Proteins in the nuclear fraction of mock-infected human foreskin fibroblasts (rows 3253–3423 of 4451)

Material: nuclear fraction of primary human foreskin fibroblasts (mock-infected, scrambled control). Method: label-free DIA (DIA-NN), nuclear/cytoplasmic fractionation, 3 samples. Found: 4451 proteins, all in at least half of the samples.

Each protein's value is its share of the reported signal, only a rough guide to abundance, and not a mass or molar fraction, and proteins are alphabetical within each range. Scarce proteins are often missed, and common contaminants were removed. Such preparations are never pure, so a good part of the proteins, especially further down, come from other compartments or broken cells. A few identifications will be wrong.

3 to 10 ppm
ABCF2 – ATP-binding cassette sub-family F member 2 [Q9UG63]
ACAD11 – Acyl-CoA dehydrogenase family member 11 [Q709F0]; known location: peroxisome and mitochondrion
ACADVL – Very long-chain specific acyl-CoA dehydrogenase, mitochondrial [P49748]; known location: mitochondrion
ACOT9 – Acyl-coenzyme A thioesterase 9, mitochondrial [Q9Y305]; known location: mitochondrion
ACSL4 – Long-chain-fatty-acid--CoA ligase 4 [O60488]; known location: mitochondrion and peroxisome
ACTR5 – Actin-related protein 5 [Q9H9F9]; known location: nucleus and cytoplasm
AGFG1 – Arf-GAP domain and FG repeat-containing protein 1 [P52594]; known location: nucleus and cytoplasmic vesicle
AKAP9 – A-kinase anchor protein 9 [Q99996]; known location: Golgi and cytoplasm
ALG3 – Dol-P-Man:Man(5)GlcNAc(2)-PP-Dol alpha-1,3-mannosyltransferase [Q92685]; known location: endoplasmic reticulum
ANP32B – Acidic leucine-rich nuclear phosphoprotein 32 family member B [Q92688]; known location: nucleus and cytoplasm
ASH1L – Histone-lysine N-methyltransferase ASH1L [Q9NR48]; known location: nucleus and cell junction
ATG3 – Ubiquitin-like-conjugating enzyme ATG3 [Q9NT62]; known location: cytoplasm
ATXN1 – Ataxin-1 [P54253]; known location: cytoplasm and nucleus
BCL2L1 – Bcl-2-like protein 1 [Q07817]; known location: mitochondrion and cytoplasmic vesicle
BLZF1 – Golgin-45 [Q9H2G9]; known location: Golgi and nucleus
C4A – Complement C4-A [P0C0L4]; known location: secreted and synapse
C9orf78 – Splicing factor C9orf78 [Q9NZ63]; known location: nucleus and chromosome
CCNYL1 – Cyclin-Y-like protein 1 [Q8N7R7]; known location: cell membrane
CDYL2 – Chromodomain Y-like protein 2 [Q8N8U2]; known location: nucleus
CENPI – Centromere protein I [Q92674]; known location: nucleus and chromosome
CENPQ – Centromere protein Q [Q7L2Z9]; known location: nucleus and chromosome
CHCHD1 – Small ribosomal subunit protein mS37 [Q96BP2]; known location: mitochondrion and nucleus
CHMP3 – Charged multivesicular body protein 3 [Q9Y3E7]; known location: cytoplasm and cytosol
CISD1 – CDGSH iron-sulfur domain-containing protein 1 [Q9NZ45]; known location: mitochondrion
CLPTM1L – Lipid scramblase CLPTM1L [Q96KA5]; known location: endoplasmic reticulum
CNOT1 – CCR4-NOT transcription complex subunit 1 [A5YKK6]; known location: cytoplasm and p-body
COL4A2 – Collagen alpha-2(IV) chain [P08572]; known location: secreted and extracellular space
COX7A1 – Cytochrome c oxidase subunit 7A1, mitochondrial [P24310]; known location: mitochondrion
CREBBP – CREB-binding protein [Q92793]; known location: cytoplasm and nucleus
CRYBG1 – Beta/gamma crystallin domain-containing protein 1 [Q9Y4K1]
CRYZ – Quinone oxidoreductase [Q08257]; known location: cytoplasm
DCAF8 – DDB1- and CUL4-associated factor 8 [Q5TAQ9]; known location: nucleus and cytoplasm
DGAT1 – Diacylglycerol O-acyltransferase 1 [O75907]; known location: endoplasmic reticulum
DGKA – Diacylglycerol kinase alpha [P23743]; known location: cytoplasm and cytosol
DNAH10 – Dynein axonemal heavy chain 10 [Q8IVF4]; known location: cytoplasm and cytoskeleton
DNAJB12 – DnaJ homolog subfamily B member 12 [Q9NXW2]; known location: endoplasmic reticulum and nucleus
DOCK5 – Dedicator of cytokinesis protein 5 [Q9H7D0]; known location: cytoplasm and cell membrane
EIF3C – Eukaryotic translation initiation factor 3 subunit C [Q99613]; known location: cytoplasm
EIF4A2 – Eukaryotic initiation factor 4A-II [Q14240]
EIF4G3 – Eukaryotic translation initiation factor 4 gamma 3 [O43432]
ELL – RNA polymerase II elongation factor ELL [P55199]; known location: nucleus and cajal body
ELL2 – RNA polymerase II elongation factor ELL2 [O00472]; known location: nucleus
ELOA – Elongin-A [Q14241]; known location: nucleus
ERI3 – ERI1 exoribonuclease 3 [O43414]
ESS2 – Splicing factor ESS-2 homolog [Q96DF8]; known location: nucleus
EXOC7 – Exocyst complex component 7 [Q9UPT5]; known location: cytoplasm and cytosol
EXTL3 – Exostosin-like 3 [O43909]; known location: endoplasmic reticulum and Golgi
FAM114A1 – Protein NOXP20 [Q8IWE2]; known location: cytoplasm
FAM120C – Constitutive coactivator of PPAR-gamma-like protein 2 [Q9NX05]
FAM98A – Protein FAM98A [Q8NCA5]
FBXO38 – F-box only protein 38 [Q6PIJ6]; known location: cytoplasm and cytosol
FNDC3B – Fibronectin type III domain-containing protein 3B [Q53EP0]; known location: membrane
GAA – Lysosomal alpha-glucosidase [P10253]; known location: lysosome
GLO1 – Lactoylglutathione lyase [Q04760]
GLOD4 – Glyoxalase domain-containing protein 4 [Q9HC38]; known location: mitochondrion
GPATCH11 – G patch domain-containing protein 11 [Q8N954]; known location: chromosome and centromere
GSTM3 – Glutathione S-transferase Mu 3 [P21266]; known location: cytoplasm
H6PD – GDH/6PGL endoplasmic bifunctional protein [O95479]; known location: endoplasmic reticulum
HERC3 – Probable E3 ubiquitin-protein ligase HERC3 [Q15034]; known location: cytoplasm and cytoplasmic vesicle
HMGN2 – Non-histone chromosomal protein HMG-17 [P05204]; known location: nucleus and cytoplasm
HMGXB4 – HMG domain-containing protein 4 [Q9UGU5]; known location: nucleus
HPDL – 4-hydroxyphenylpyruvate dioxygenase-like protein [Q96IR7]; known location: mitochondrion
HSPB6 – Heat shock protein beta-6 [O14558]; known location: cytoplasm and nucleus
IL6ST – Interleukin-6 receptor subunit beta [P40189]; known location: cell membrane and secreted
ITPRIP – Inositol 1,4,5-trisphosphate receptor-interacting protein [Q8IWB1]; known location: cell membrane and nucleus
JUNB – Transcription factor JunB [P17275]; known location: nucleus
KANSL1 – KAT8 regulatory NSL complex subunit 1 [Q7Z3B3]; known location: nucleus and chromosome
KANSL2 – KAT8 regulatory NSL complex subunit 2 [Q9H9L4]; known location: nucleus and mitochondrion
KANSL3 – KAT8 regulatory NSL complex subunit 3 [Q9P2N6]; known location: nucleus and mitochondrion
KIF1B – Kinesin-like protein KIF1B [O60333]; known location: cytoplasm and cytoskeleton
KIF26B – Kinesin-like protein KIF26B [Q2KJY2]; known location: cytoplasm and cytoskeleton
L3MBTL2 – Lethal(3)malignant brain tumor-like protein 2 [Q969R5]; known location: nucleus
LAMB2 – Laminin subunit beta-2 [P55268]; known location: secreted and extracellular space
LDAF1 – Lipid droplet assembly factor 1 [Q96B96]; known location: endoplasmic reticulum and lipid droplet
LGALS9 – Galectin-9 [O00182]; known location: cytoplasm and nucleus
LRPAP1 – Alpha-2-macroglobulin receptor-associated protein [P30533]; known location: rough endoplasmic reticulum lumen and endoplasmic reticulum
MAP2K2 – Dual specificity mitogen-activated protein kinase kinase 2 [P36507]; known location: cytoplasm and membrane
MDC1 – Mediator of DNA damage checkpoint protein 1 [Q14676]; known location: nucleus and chromosome
MKLN1 – Muskelin [Q9UL63]; known location: cytoplasm and cytosol
MKRN2 – E3 ubiquitin-protein ligase makorin-2 [Q9H000]; known location: cytoplasm and nucleus
MORC3 – MORC family CW-type zinc finger protein 3 [Q14149]; known location: nucleus and nucleoplasm
MRPL16 – Large ribosomal subunit protein uL16m [Q9NX20]; known location: mitochondrion
MRPS34 – Small ribosomal subunit protein mS34 [P82930]; known location: mitochondrion
NDUFA5 – NADH dehydrogenase [ubiquinone] 1 alpha subcomplex subunit 5 [Q16718]; known location: mitochondrion
NFIC – Nuclear factor 1 C-type [P08651]; known location: nucleus
NFIX – Nuclear factor 1 X-type [Q14938]; known location: nucleus
NFYA – Nuclear transcription factor Y subunit alpha [P23511]; known location: nucleus
NLRX1 – NLR family member X1 [Q86UT6]; known location: mitochondrion
NPAT – Protein NPAT [Q14207]; known location: nucleus and cajal body
NPLOC4 – Nuclear protein localization protein 4 homolog [Q8TAT6]; known location: cytoplasm and cytosol
NSRP1 – Nuclear speckle splicing regulatory protein 1 [Q9H0G5]; known location: nucleus
NUDC – Nuclear migration protein nudC [Q9Y266]; known location: cytoplasm and cytoskeleton
NXN – Nucleoredoxin [Q6DKJ4]; known location: cytoplasm and cytosol
P3H4 – Endoplasmic reticulum protein SC65 [Q92791]; known location: endoplasmic reticulum
PAFAH1B2 – Platelet-activating factor acetylhydrolase IB subunit alpha2 [P68402]; known location: cytoplasm
PAIP1 – Polyadenylate-binding protein-interacting protein 1 [Q9H074]; known location: cytoplasm
PARD3 – Partitioning defective 3 homolog [Q8TEW0]; known location: cytoplasm and endomembrane system
PATL1 – Protein PAT1 homolog 1 [Q86TB9]; known location: cytoplasm and p-body
PCDHGC3 – Protocadherin gamma-C3 [Q9UN70]; known location: cell membrane
PDAP1 – 28 kDa heat- and acid-stable phosphoprotein [Q13442]
PDGFRA – Platelet-derived growth factor receptor alpha [P16234]; known location: cell membrane and cell projection
PHLDB2 – Pleckstrin homology-like domain family B member 2 [Q86SQ0]; known location: cytoplasm and cell cortex
PI4K2A – Phosphatidylinositol 4-kinase type 2-alpha [Q9BTU6]; known location: Golgi and membrane raft
PKD2 – Polycystin-2 [Q13563]; known location: cell projection and cilium membrane
PKN2 – Serine/threonine-protein kinase N2 [Q16513]; known location: cytoplasm and nucleus
POLR3C – DNA-directed RNA polymerase III subunit RPC3 [Q9BUI4]; known location: nucleus
POT1 – Protection of telomeres protein 1 [Q9NUX5]; known location: nucleus and chromosome
PPFIBP1 – Liprin-beta-1 [Q86W92]; known location: cytoplasm and cell cortex
PPIL2 – RING-type E3 ubiquitin-protein ligase PPIL2 [Q13356]; known location: nucleus
PPP4R3B/PPP4R3A – Serine/threonine-protein phosphatase 4 regulatory subunit 3B [Q5MIZ7]; known location: cytoplasm and cytoskeleton
PRCP – Lysosomal Pro-X carboxypeptidase [P42785]; known location: lysosome
PRPSAP1 – Phosphoribosyl pyrophosphate synthase-associated protein 1 [Q14558]
PRRX1 – Paired mesoderm homeobox protein 1 [P54821]; known location: nucleus
PTCD3 – Small ribosomal subunit protein mS39 [Q96EY7]; known location: mitochondrion
PTGFRN – Prostaglandin F2 receptor negative regulator [Q9P2B2]; known location: endoplasmic reticulum and Golgi
PTPN12 – Tyrosine-protein phosphatase non-receptor type 12 [Q05209]; known location: cytoplasm and cell junction
RAB11FIP5 – Rab11 family-interacting protein 5 [Q9BXF6]; known location: cytoplasm and recycling endosome membrane
RAB9A – Ras-related protein Rab-9A [P51151]; known location: cell membrane and endoplasmic reticulum
RBM33 – RNA-binding protein 33 [Q96EV2]; known location: nucleus and cytoplasm
RHBDF1 – Inactive rhomboid protein 1 [Q96CC6]; known location: endoplasmic reticulum and Golgi
RHEB – GTP-binding protein Rheb [Q15382]; known location: endomembrane system and lysosome
RHOT1 – Mitochondrial Rho GTPase 1 [Q8IXI2]; known location: mitochondrion
RNF123 – E3 ubiquitin-protein ligase RNF123 [Q5XPI4]; known location: cytoplasm
RNF213 – E3 ubiquitin-protein ligase RNF213 [Q63HN8]; known location: cytoplasm and cytosol
S1PR2 – Sphingosine 1-phosphate receptor 2 [O95136]; known location: cell membrane
SCO2 – Protein SCO2 homolog, mitochondrial [O43819]; known location: mitochondrion
SELENOF – Selenoprotein F [O60613]; known location: endoplasmic reticulum
SLC26A11 – Sodium-independent sulfate anion transporter [Q86WA9]; known location: cell membrane and lysosome
SLC44A2 – Choline transporter-like protein 2 [Q8IWA5]; known location: cell membrane and mitochondrion
SLFN5 – Schlafen family member 5 [Q08AF3]
SMAD4 – Mothers against decapentaplegic homolog 4 [Q13485]; known location: cytoplasm and nucleus
SOD1 – Superoxide dismutase [Cu-Zn] [P00441]; known location: cytoplasm and nucleus
SPARC – SPARC [P09486]; known location: secreted and extracellular space
SPNS1 – Protein spinster homolog 1 [Q9H2V7]; known location: lysosome and mitochondrion
SRC – Proto-oncogene tyrosine-protein kinase Src [P12931]; known location: cell membrane and mitochondrion
STAU2 – Double-stranded RNA-binding protein Staufen homolog 2 [Q9NUL3]; known location: cytoplasm and nucleus
STOML1 – Stomatin-like protein 1 [Q9UBI4]; known location: membrane and late endosome membrane
STXBP3 – Syntaxin-binding protein 3 [O00186]; known location: cytoplasm and cytosol
SUCLG2 – Succinate--CoA ligase [GDP-forming] subunit beta, mitochondrial [Q96I99]; known location: mitochondrion
SUZ12 – Polycomb protein SUZ12 [Q15022]; known location: nucleus
SWAP70 – Switch-associated protein 70 [Q9UH65]; known location: cytoplasm and cell membrane
SYVN1 – E3 ubiquitin-protein ligase synoviolin [Q86TM6]; known location: endoplasmic reticulum
TAB1 – TGF-beta-activated kinase 1 and MAP3K7-binding protein 1 [Q15750]; known location: cytoplasm and cytosol
TBC1D17 – TBC1 domain family member 17 [Q9HA65]; known location: cytoplasmic vesicle and autophagosome
TEAD1 – Transcriptional enhancer factor TEF-1 [P28347]; known location: nucleus
TFG – Protein TFG [Q92734]; known location: endoplasmic reticulum
TIMP1 – Metalloproteinase inhibitor 1 [P01033]; known location: secreted
TOPORS – E3 ubiquitin-protein ligase Topors [Q9NS56]; known location: nucleus and pml body
TOR1B – Torsin-1B [O14657]; known location: endoplasmic reticulum and nucleus
TPX2 – Targeting protein for Xklp2 [Q9ULW0]; known location: nucleus and cytoplasm
TRIM26 – Tripartite motif-containing protein 26 [Q12899]; known location: cytoplasm and nucleus
TRIM3 – Tripartite motif-containing protein 3 [O75382]; known location: cytoplasm and early endosome
TRIP6 – Thyroid receptor-interacting protein 6 [Q15654]; known location: cytoplasm and cytoskeleton
TRMT6 – tRNA (adenine(58)-N(1))-methyltransferase non-catalytic subunit TRM6 [Q9UJA5]; known location: nucleus
TSR3 – 18S rRNA aminocarboxypropyltransferase [Q9UJK0]; known location: cytoplasm
TTC14 – Tetratricopeptide repeat protein 14 [Q96N46]
UBASH3B – Ubiquitin-associated and SH3 domain-containing protein B [Q8TF42]; known location: cytoplasm and nucleus
UBP1 – Upstream-binding protein 1 [Q9NZI7]; known location: nucleus
USP9Y/USP9X – Ubiquitin carboxyl-terminal hydrolase 9Y [O00507]
UXS1 – UDP-glucuronic acid decarboxylase 1 [Q8NBZ7]; known location: Golgi
VCPIP1 – Deubiquitinating protein VCPIP1 [Q96JH7]; known location: nucleus and cytoplasm
VPS28 – Vacuolar protein sorting-associated protein 28 homolog [Q9UK41]; known location: cell membrane and late endosome membrane
VTI1A – Vesicle transport through interaction with t-SNAREs homolog 1A [Q96AJ9]; known location: cytoplasmic vesicle and Golgi
WASHC5 – WASH complex subunit 5 [Q12768]; known location: cytoplasm and cytosol
WDR24 – GATOR2 complex protein WDR24 [Q96S15]; known location: lysosome
WDR25 – WD repeat-containing protein 25 [Q64LD2]
WDR83 – WD repeat domain-containing protein 83 [Q9BRX9]; known location: cytoplasm and lysosome
YJU2B – Probable splicing factor YJU2B [P13994]; known location: nucleus
ZC3H3 – Zinc finger CCCH domain-containing protein 3 [Q8IXZ2]; known location: nucleus
ZFP91 – E3 ubiquitin-protein ligase ZFP91 [Q96JP5]; known location: nucleus
ZNF384 – Zinc finger protein 384 [Q8TF68]; known location: nucleus